# COQ5 2-methoxy-6-polyprenyl-1,4-benzoquinol methylase, mitochondrial, Macaca fascicularis [A0A2K5WL38]

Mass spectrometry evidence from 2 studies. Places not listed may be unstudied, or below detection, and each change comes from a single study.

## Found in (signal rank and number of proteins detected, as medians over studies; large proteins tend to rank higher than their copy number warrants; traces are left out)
cerebral cortex — rank 2100 of 5300 (1 study)
liver — rank 2200 of 4300 (1 study)
spinal cord — rank 2500 of 5200 (1 study)